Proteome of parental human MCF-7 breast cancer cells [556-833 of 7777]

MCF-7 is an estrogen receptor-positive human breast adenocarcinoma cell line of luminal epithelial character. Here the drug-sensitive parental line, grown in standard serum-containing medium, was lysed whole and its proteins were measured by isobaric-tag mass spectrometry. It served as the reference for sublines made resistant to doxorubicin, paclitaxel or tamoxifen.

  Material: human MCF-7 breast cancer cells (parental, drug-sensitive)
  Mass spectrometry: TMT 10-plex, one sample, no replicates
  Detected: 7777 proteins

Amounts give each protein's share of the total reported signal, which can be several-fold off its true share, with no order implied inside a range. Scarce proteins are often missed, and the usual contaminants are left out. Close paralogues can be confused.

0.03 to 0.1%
{"gene": "ABAT", "protein_name": "4-aminobutyrate aminotransferase, mitochondrial"}
{"gene": "ABCE1", "protein_name": "ATP-binding cassette sub-family E member 1"}
{"gene": "ACAA2", "protein_name": "3-ketoacyl-CoA thiolase, mitochondrial"}
{"gene": "ACAT1", "protein_name": "Acetyl-CoA acetyltransferase, mitochondrial"}
{"gene": "AGRN", "protein_name": "Agrin"}
{"gene": "AHCTF1", "protein_name": "Protein ELYS"}
{"gene": "ALDH5A1", "protein_name": "Succinate-semialdehyde dehydrogenase, mitochondrial"}
{"gene": "ALDH6A1", "protein_name": "Methylmalonate-semialdehyde/malonate-semialdehyde dehydrogenase [acylating], mitochondrial"}
{"gene": "ANXA11", "protein_name": "Annexin A11"}
{"gene": "ANXA3", "protein_name": "Annexin A3"}
{"gene": "AP1G1", "protein_name": "AP-1 complex subunit gamma-1"}
{"gene": "ARCN1", "protein_name": "Coatomer subunit delta"}
{"gene": "ARF3", "protein_name": "ADP-ribosylation factor 3"}
{"gene": "ATP5PB", "protein_name": "ATP synthase peripheral stalk subunit b, mitochondrial"}
{"gene": "BOP1", "protein_name": "Ribosome biogenesis protein BOP1"}
{"gene": "CAP1", "protein_name": "Adenylyl cyclase-associated protein 1"}
{"gene": "CAPZA1", "protein_name": "F-actin-capping protein subunit alpha-1"}
{"gene": "CBX1", "protein_name": "Chromobox protein homolog 1"}
{"gene": "CCAR1", "protein_name": "Cell division cycle and apoptosis regulator protein 1"}
{"gene": "CCAR2", "protein_name": "Cell cycle and apoptosis regulator protein 2"}
{"gene": "CD47", "protein_name": "Leukocyte surface antigen CD47"}
{"gene": "CEBPZ", "protein_name": "CCAAT/enhancer-binding protein zeta"}
{"gene": "CGN", "protein_name": "Cingulin"}
{"gene": "CLIC1", "protein_name": "Chloride intracellular channel protein 1"}
{"gene": "CLPB", "protein_name": "Mitochondrial disaggregase"}
{"gene": "CLPX", "protein_name": "ATP-dependent clpX-like chaperone, mitochondrial"}
{"gene": "COPB1", "protein_name": "Coatomer subunit beta"}
{"gene": "CORO1C", "protein_name": "Coronin-1C"}
{"gene": "CPSF1", "protein_name": "Cleavage and polyadenylation specificity factor subunit 1"}
{"gene": "CTNND1", "protein_name": "Catenin delta-1"}
{"gene": "CTTN", "protein_name": "Src substrate cortactin"}
{"gene": "DDX24", "protein_name": "ATP-dependent RNA helicase DDX24"}
{"gene": "DDX42", "protein_name": "ATP-dependent RNA helicase DDX42"}
{"gene": "DDX54", "protein_name": "ATP-dependent RNA helicase DDX54"}
{"gene": "DDX6", "protein_name": "Probable ATP-dependent RNA helicase DDX6"}
{"gene": "DEK", "protein_name": "DEK oncogene (DNA binding), isoform CRA_b"}
{"gene": "DIDO1", "protein_name": "Death-inducer obliterator 1"}
{"gene": "DKC1", "protein_name": "H/ACA ribonucleoprotein complex subunit DKC1"}
{"gene": "DNM2", "protein_name": "Dynamin-2"}
{"gene": "DST", "protein_name": "Dystonin"}
{"gene": "ECI1", "protein_name": "Enoyl-CoA delta isomerase 1, mitochondrial"}
{"gene": "ECPAS", "protein_name": "Proteasome adapter and scaffold protein ECM29"}
{"gene": "EIF2S1", "protein_name": "Eukaryotic translation initiation factor 2 subunit 1"}
{"gene": "EIF2S2", "protein_name": "Eukaryotic translation initiation factor 2 subunit 2"}
{"gene": "EIF4G2", "protein_name": "Eukaryotic translation initiation factor 4 gamma 2"}
{"gene": "EMC1", "protein_name": "ER membrane protein complex subunit 1"}
{"gene": "ERH", "protein_name": "Enhancer of rudimentary homolog"}
{"gene": "ERP44", "protein_name": "Endoplasmic reticulum resident protein 44"}
{"gene": "ESYT2", "protein_name": "Extended synaptotagmin-2"}
{"gene": "EXOSC10", "protein_name": "Exosome complex component 10"}
{"gene": "FARSB", "protein_name": "Phenylalanine--tRNA ligase beta subunit"}
{"gene": "FDXR", "protein_name": "NADPH:adrenodoxin oxidoreductase, mitochondrial"}
{"gene": "GFPT1", "protein_name": "Glutamine--fructose-6-phosphate aminotransferase [isomerizing] 1"}
{"gene": "GNAS", "protein_name": "Guanine nucleotide-binding protein G(s) subunit alpha isoforms short"}
{"gene": "GRPEL1", "protein_name": "GrpE protein homolog 1, mitochondrial"}
{"gene": "GSTM3", "protein_name": "Glutathione S-transferase Mu 3"}
{"gene": "HDAC2", "protein_name": "Histone deacetylase 2"}
{"gene": "HEXA", "protein_name": "Beta-hexosaminidase subunit alpha"}
{"gene": "HNRNPUL1", "protein_name": "Heterogeneous nuclear ribonucleoprotein U-like protein 1"}
{"gene": "HP1BP3", "protein_name": "Heterochromatin protein 1-binding protein 3"}
{"gene": "IDH1", "protein_name": "Isocitrate dehydrogenase [NADP] cytoplasmic"}
{"gene": "IDH3A", "protein_name": "Isocitrate dehydrogenase [NAD] subunit alpha, mitochondrial"}
{"gene": "IGF2R", "protein_name": "Cation-independent mannose-6-phosphate receptor"}
{"gene": "ITGB1", "protein_name": "Integrin beta"}
{"gene": "IVD", "protein_name": "Butyryl-CoA dehydrogenase"}
{"gene": "KHDRBS1", "protein_name": "KH domain-containing, RNA-binding, signal transduction-associated protein 1"}
{"gene": "KIF4A", "protein_name": "Chromosome-associated kinesin KIF4A"}
{"gene": "LARP1", "protein_name": "La-related protein 1"}
{"gene": "LGALS3", "protein_name": "Galectin-3"}
{"gene": "LUC7L2", "protein_name": "Putative RNA-binding protein Luc7-like 2"}
{"gene": "LUC7L3", "protein_name": "Luc7-like protein 3"}
{"gene": "MACF1", "protein_name": "Microtubule-actin cross-linking factor 1, isoforms 1/2/3/5"}
{"gene": "MAN2A1", "protein_name": "Alpha-mannosidase 2"}
{"gene": "MANF", "protein_name": "Mesencephalic astrocyte-derived neurotrophic factor"}
{"gene": "MAP4", "protein_name": "Microtubule-associated protein 4"}
{"gene": "MARS1", "protein_name": "Methionine--tRNA ligase, cytoplasmic"}
{"gene": "MDH1", "protein_name": "Malate dehydrogenase, cytoplasmic"}
{"gene": "MLEC", "protein_name": "Malectin"}
{"gene": "MRPS22", "protein_name": "Small ribosomal subunit protein mS22"}
{"gene": "MRTO4", "protein_name": "mRNA turnover protein 4 homolog"}
{"gene": "MSH6", "protein_name": "DNA mismatch repair protein Msh6"}
{"gene": "MYO5C", "protein_name": "Unconventional myosin-Vc"}
{"gene": "NAA15", "protein_name": "N-alpha-acetyltransferase 15, NatA auxiliary subunit"}
{"gene": "NAPA", "protein_name": "Alpha-soluble NSF attachment protein"}
{"gene": "NKRF", "protein_name": "NF-kappa-B-repressing factor"}
{"gene": "NLN", "protein_name": "Neurolysin, mitochondrial"}
{"gene": "NOC2L", "protein_name": "Nucleolar complex protein 2 homolog"}
{"gene": "NSDHL", "protein_name": "Sterol-4-alpha-carboxylate 3-dehydrogenase, decarboxylating"}
{"gene": "NSUN2", "protein_name": "RNA cytosine C(5)-methyltransferase NSUN2"}
{"gene": "NUP133", "protein_name": "Nuclear pore complex protein Nup133"}
{"gene": "NUP155", "protein_name": "Nuclear pore complex protein Nup155"}
{"gene": "NUP98", "protein_name": "Nuclear pore complex protein Nup98-Nup96"}
{"gene": "OXCT1", "protein_name": "Succinyl-CoA:3-ketoacid coenzyme A transferase 1, mitochondrial"}
{"gene": "PCYOX1", "protein_name": "Prenylcysteine oxidase 1"}
{"gene": "PES1", "protein_name": "Pescadillo homolog"}
{"gene": "PFKL", "protein_name": "ATP-dependent 6-phosphofructokinase, liver type"}
{"gene": "PGRMC1", "protein_name": "Membrane-associated progesterone receptor component 1"}
{"gene": "PMPCB", "protein_name": "Mitochondrial-processing peptidase subunit beta"}
{"gene": "POLR2B", "protein_name": "DNA-directed RNA polymerase subunit beta"}
{"gene": "PPA1", "protein_name": "Inorganic pyrophosphatase"}
{"gene": "PPIF", "protein_name": "Peptidyl-prolyl cis-trans isomerase F, mitochondrial"}
{"gene": "PPL", "protein_name": "Periplakin"}
{"gene": "PPP1CA", "protein_name": "Serine/threonine-protein phosphatase PP1-alpha catalytic subunit"}
{"gene": "PPP1R10", "protein_name": "Serine/threonine-protein phosphatase 1 regulatory subunit 10"}
{"gene": "PPP1R12A", "protein_name": "Protein phosphatase 1 regulatory subunit 12A"}
{"gene": "PRDX5", "protein_name": "Peroxiredoxin-5, mitochondrial"}
{"gene": "PRPF3", "protein_name": "U4/U6 small nuclear ribonucleoprotein Prp3"}
{"gene": "PRPF4", "protein_name": "U4/U6 small nuclear ribonucleoprotein Prp4"}
{"gene": "PRRC2C", "protein_name": "Protein PRRC2C"}
{"gene": "PSAP", "protein_name": "Prosaposin"}
{"gene": "PSMA3", "protein_name": "Proteasome subunit alpha type-3"}
{"gene": "PSMA4", "protein_name": "Proteasome subunit alpha type-4"}
{"gene": "PSMA5", "protein_name": "Proteasome subunit alpha type-5"}
{"gene": "PSMA6", "protein_name": "Proteasome subunit alpha type-6"}
{"gene": "PSMA7", "protein_name": "Proteasome subunit alpha type-7"}
{"gene": "PSMC4", "protein_name": "26S proteasome regulatory subunit 6B"}
{"gene": "PSMC6", "protein_name": "26S proteasome regulatory subunit 10B"}
{"gene": "PSMD11", "protein_name": "26S proteasome non-ATPase regulatory subunit 11"}
{"gene": "PSMD13", "protein_name": "26S proteasome non-ATPase regulatory subunit 13"}
{"gene": "PTMA", "protein_name": "Prothymosin alpha"}
{"gene": "QARS1", "protein_name": "Glutamine--tRNA ligase"}
{"gene": "RAB18", "protein_name": "Ras-related protein Rab-18"}
{"gene": "RAB2A", "protein_name": "Ras-related protein Rab-2A"}
{"gene": "RAP1B", "protein_name": "Ras-related protein Rap-1b"}
{"gene": "RBBP7", "protein_name": "Histone-binding protein RBBP7"}
{"gene": "RBM39", "protein_name": "RNA-binding protein 39"}
{"gene": "RCC2", "protein_name": "Protein RCC2"}
{"gene": "RPL11", "protein_name": "60S ribosomal protein L11"}
{"gene": "RPL15", "protein_name": "Ribosomal protein L15"}
{"gene": "RPL18", "protein_name": "60S ribosomal protein L18"}
{"gene": "RPL18A", "protein_name": "Large ribosomal subunit protein eL20"}
{"gene": "RPL21", "protein_name": "Large ribosomal subunit protein eL21"}
{"gene": "RPL26", "protein_name": "Large ribosomal subunit protein uL24"}
{"gene": "RPL31", "protein_name": "Large ribosomal subunit protein eL31"}
{"gene": "RPL35A", "protein_name": "Large ribosomal subunit protein eL33"}
{"gene": "RPL8", "protein_name": "Large ribosomal subunit protein uL2"}
{"gene": "RPL9", "protein_name": "Large ribosomal subunit protein uL6"}
{"gene": "RPS12", "protein_name": "Small ribosomal subunit protein eS12"}
{"gene": "RPS7", "protein_name": "Small ribosomal subunit protein eS7"}
{"gene": "RPSA", "protein_name": "Small ribosomal subunit protein uS2"}
{"gene": "RRS1", "protein_name": "Ribosome biogenesis regulatory protein homolog"}
{"gene": "RSF1", "protein_name": "Remodeling and spacing factor 1"}
{"gene": "S100A13", "protein_name": "Protein S100-A13"}
{"gene": "SAP18", "protein_name": "Histone deacetylase complex subunit SAP18"}
{"gene": "SART3", "protein_name": "Squamous cell carcinoma antigen recognized by T-cells 3"}
{"gene": "SDHB", "protein_name": "Succinate dehydrogenase [ubiquinone] iron-sulfur subunit, mitochondrial"}
{"gene": "SEC22B", "protein_name": "Vesicle-trafficking protein SEC22b"}
{"gene": "SEC63", "protein_name": "Translocation protein SEC63 homolog"}
{"gene": "SEPTIN7", "protein_name": "Septin-7"}
{"gene": "SFN", "protein_name": "14-3-3 protein sigma"}
{"gene": "SLC25A11", "protein_name": "Mitochondrial 2-oxoglutarate/malate carrier protein"}
{"gene": "SMC2", "protein_name": "Structural maintenance of chromosomes protein 2"}
{"gene": "SMC4", "protein_name": "Structural maintenance of chromosomes protein 4"}
{"gene": "SMCHD1", "protein_name": "Structural maintenance of chromosomes flexible hinge domain-containing protein 1"}
{"gene": "SMU1", "protein_name": "WD40 repeat-containing protein SMU1"}
{"gene": "SNW1", "protein_name": "SNW domain-containing protein 1"}
{"gene": "SPTBN2", "protein_name": "Spectrin beta chain, non-erythrocytic 2"}
{"gene": "SRP68", "protein_name": "Signal recognition particle subunit SRP68"}
{"gene": "SRP72", "protein_name": "Signal recognition particle subunit SRP72"}
{"gene": "SRSF7", "protein_name": "Serine/arginine-rich splicing factor 7"}
{"gene": "STAU1", "protein_name": "Double-stranded RNA-binding protein Staufen homolog 1"}
{"gene": "STT3A", "protein_name": "Dolichyl-diphosphooligosaccharide--protein glycosyltransferase subunit STT3A"}
{"gene": "STT3B", "protein_name": "Dolichyl-diphosphooligosaccharide--protein glycosyltransferase subunit STT3B"}
{"gene": "SUB1", "protein_name": "Activated RNA polymerase II transcriptional coactivator p15"}
{"gene": "SYMPK", "protein_name": "Symplekin"}
{"gene": "TAGLN2", "protein_name": "Transgelin-2"}
{"gene": "TBL2", "protein_name": "Transducin beta-like protein 2"}
{"gene": "TBL3", "protein_name": "Transducin beta-like protein 3"}
{"gene": "TCERG1", "protein_name": "Transcription elongation regulator 1"}
{"gene": "TFAM", "protein_name": "Transcription factor A, mitochondrial"}
{"gene": "THOC2", "protein_name": "THO complex subunit 2"}
{"gene": "TIMM44", "protein_name": "Mitochondrial import inner membrane translocase subunit TIM44"}
{"gene": "TMED2", "protein_name": "Transmembrane emp24 domain-containing protein 2"}
{"gene": "TMED9", "protein_name": "Transmembrane emp24 domain-containing protein 9"}
{"gene": "TMX1", "protein_name": "Thioredoxin-related transmembrane protein 1"}
{"gene": "TPD52L2", "protein_name": "Tumor protein D54"}
{"gene": "TRA2B", "protein_name": "Transformer-2 protein homolog beta"}
{"gene": "TRIM33", "protein_name": "E3 ubiquitin-protein ligase TRIM33"}
{"gene": "TRMT10C", "protein_name": "tRNA methyltransferase 10 homolog C"}
{"gene": "TUBA1A", "protein_name": "Tubulin alpha-1A chain"}
{"gene": "UNC45A", "protein_name": "Protein unc-45 homolog A"}
{"gene": "UQCRFS1", "protein_name": "Cytochrome b-c1 complex subunit Rieske, mitochondrial"}
{"gene": "USP14", "protein_name": "Ubiquitin carboxyl-terminal hydrolase 14"}
{"gene": "UTP14A", "protein_name": "U3 small nucleolar RNA-associated protein 14 homolog A"}
{"gene": "VARS1", "protein_name": "Valine--tRNA ligase"}
{"gene": "VDAC3", "protein_name": "Non-selective voltage-gated ion channel VDAC3"}
{"gene": "WDR1", "protein_name": "WD repeat-containing protein 1"}
{"gene": "WDR36", "protein_name": "WD repeat-containing protein 36"}
{"gene": "XRN2", "protein_name": "5'-3' exoribonuclease 2"}
{"gene": "YARS1", "protein_name": "Tyrosine--tRNA ligase, cytoplasmic"}
{"gene": "YWHAG", "protein_name": "14-3-3 protein gamma"}
{"gene": "YWHAH", "protein_name": "14-3-3 protein eta"}
{"gene": "YWHAQ", "protein_name": "14-3-3 protein theta"}
{"gene": "ZMPSTE24", "protein_name": "CAAX prenyl protease 1 homolog"}

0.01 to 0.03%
{"gene_name": "ABCB1", "description": "ATP-dependent translocase ABCB1"}
{"gene_name": "ABCF2", "description": "ATP-binding cassette sub-family F member 2"}
{"gene_name": "ACADM", "description": "Medium-chain specific acyl-CoA dehydrogenase, mitochondrial"}
{"gene_name": "ACSL3", "description": "Long-chain-fatty-acid--CoA ligase 3"}
{"gene_name": "AHSA1", "description": "Activator of 90 kDa heat shock protein ATPase homolog 1"}
{"gene_name": "ALDH3A2", "description": "Aldehyde dehydrogenase family 3 member A2"}
{"gene_name": "ASCC3", "description": "Activating signal cointegrator 1 complex subunit 3"}
{"gene_name": "ATL3", "description": "Atlastin-3"}
{"gene_name": "CALU", "description": "Calumenin"}
{"gene_name": "CDC73", "description": "Parafibromin"}
{"gene_name": "CIT", "description": "Citron Rho-interacting kinase"}
{"gene_name": "CKMT1A", "description": "Creatine kinase U-type, mitochondrial"}
{"gene_name": "COPG1", "description": "Coatomer subunit gamma-1"}
{"gene_name": "CORO7", "description": "Coronin-7"}
{"gene_name": "CSTF3", "description": "Cleavage stimulation factor subunit 3"}
{"gene_name": "DCTN1", "description": "Dynactin subunit 1"}
{"gene_name": "EIF2S3", "description": "Eukaryotic translation initiation factor 2 subunit 3"}
{"gene_name": "EPHX1", "description": "Epoxide hydrolase 1"}
{"gene_name": "ETF1", "description": "Eukaryotic peptide chain release factor subunit 1"}
{"gene_name": "FAM120A", "description": "Constitutive coactivator of PPAR-gamma-like protein 1"}
{"gene_name": "FXR1", "description": "RNA-binding protein FXR1"}
{"gene_name": "GARS1", "description": "Glycine--tRNA ligase"}
{"gene_name": "GNAI2", "description": "Guanine nucleotide-binding protein G(i) subunit alpha-2"}
{"gene_name": "GRB2", "description": "Growth factor receptor-bound protein 2"}
{"gene_name": "GSPT1", "description": "Eukaryotic peptide chain release factor GTP-binding subunit ERF3A"}
{"gene_name": "GSTK1", "description": "Glutathione S-transferase kappa 1"}
{"gene_name": "H2AZ2", "description": "Histone H2A.V"}
{"gene_name": "HARS1", "description": "Histidine--tRNA ligase, cytoplasmic"}
{"gene_name": "IDE", "description": "Insulin-degrading enzyme"}
{"gene_name": "IPO5", "description": "Importin-5"}
{"gene_name": "KDM1A", "description": "Lysine-specific histone demethylase 1A"}
{"gene_name": "KRI1", "description": "Protein KRI1 homolog"}
{"gene_name": "L2HGDH", "description": "L-2-hydroxyglutarate dehydrogenase, mitochondrial"}
{"gene_name": "MRPL12", "description": "Large ribosomal subunit protein bL12m"}
{"gene_name": "NCKAP1", "description": "Nck-associated protein 1"}
{"gene_name": "NDUFA10", "description": "NADH dehydrogenase [ubiquinone] 1 alpha subcomplex subunit 10, mitochondrial"}
{"gene_name": "NDUFA9", "description": "NADH dehydrogenase [ubiquinone] 1 alpha subcomplex subunit 9, mitochondrial"}
{"gene_name": "NDUFAB1", "description": "Acyl carrier protein, mitochondrial"}
{"gene_name": "NDUFS2", "description": "NADH dehydrogenase [ubiquinone] iron-sulfur protein 2, mitochondrial"}
{"gene_name": "NDUFV2", "description": "NADH dehydrogenase [ubiquinone] flavoprotein 2, mitochondrial"}
{"gene_name": "NUCB2", "description": "Nucleobindin-2"}
{"gene_name": "NUDT21", "description": "Cleavage and polyadenylation specificity factor subunit 5"}
{"gene_name": "PBRM1", "description": "Protein polybromo-1"}
{"gene_name": "PDHA1", "description": "Pyruvate dehydrogenase E1 component subunit alpha, somatic form, mitochondrial"}
{"gene_name": "PDS5B", "description": "Sister chromatid cohesion protein PDS5 homolog B"}
{"gene_name": "PGAM5", "description": "Serine/threonine-protein phosphatase PGAM5, mitochondrial"}
{"gene_name": "PHGDH", "description": "D-3-phosphoglycerate dehydrogenase"}
{"gene_name": "PMPCA", "description": "Mitochondrial-processing peptidase subunit alpha"}
{"gene_name": "POGZ", "description": "Pogo transposable element with ZNF domain"}
{"gene_name": "POLR1A", "description": "DNA-directed RNA polymerase I subunit RPA1"}
{"gene_name": "POP1", "description": "Ribonucleases P/MRP protein subunit POP1"}
{"gene_name": "PSMA1", "description": "Proteasome subunit alpha type-1"}
{"gene_name": "PSMD12", "description": "26S proteasome non-ATPase regulatory subunit 12"}
{"gene_name": "PSMD6", "description": "26S proteasome non-ATPase regulatory subunit 6"}
{"gene_name": "PYGB", "description": "Glycogen phosphorylase, brain form"}
{"gene_name": "RAB3D", "description": "Ras-related protein Rab-3D"}
{"gene_name": "RBM4B", "description": "RNA-binding protein 4B"}
{"gene_name": "RHOA", "description": "Transforming protein RhoA"}
{"gene_name": "RNF213", "description": "E3 ubiquitin-protein ligase RNF213"}
{"gene_name": "RNF40", "description": "E3 ubiquitin-protein ligase BRE1B"}
{"gene_name": "RPL19", "description": "Ribosomal protein L19"}
{"gene_name": "RPL28", "description": "60S ribosomal protein L28"}
{"gene_name": "RPL32", "description": "60S ribosomal protein L32"}
{"gene_name": "RPS28", "description": "Small ribosomal subunit protein eS28"}
{"gene_name": "S100A10", "description": "Protein S100-A10"}
{"gene_name": "SAFB2", "description": "Scaffold attachment factor B2"}
{"gene_name": "SCRIB", "description": "Protein scribble homolog"}
{"gene_name": "SLC12A2", "description": "Solute carrier family 12 member 2"}
{"gene_name": "SLIRP", "description": "SRA stem-loop-interacting RNA-binding protein, mitochondrial"}
{"gene_name": "SLTM", "description": "SAFB-like transcription modulator"}
{"gene_name": "SNU13", "description": "Ribonucloprotein"}
{"gene_name": "SRP14", "description": "Signal recognition particle 14 kDa protein"}
{"gene_name": "SRP54", "description": "Signal recognition particle subunit SRP54"}
{"gene_name": "SRPRB", "description": "Signal recognition particle receptor subunit beta"}
{"gene_name": "SSR1", "description": "Signal sequence receptor subunit alpha"}
{"gene_name": "ST13", "description": "Hsc70-interacting protein"}
{"gene_name": "STAG2", "description": "Cohesin subunit SA-2"}
{"gene_name": "SUPT5H", "description": "Transcription elongation factor SPT5"}
{"gene_name": "TPM4", "description": "Tropomyosin alpha-4 chain"}
{"gene_name": "TRIP11", "description": "Thyroid receptor-interacting protein 11"}
{"gene_name": "TRIP12", "description": "E3 ubiquitin-protein ligase TRIP12"}
{"gene_name": "U2AF1", "description": "Splicing factor U2AF 35 kDa subunit"}
{"gene_name": "UBR5", "description": "E3 ubiquitin-protein ligase UBR5"}
{"gene_name": "ZFR", "description": "Zinc finger RNA-binding protein"}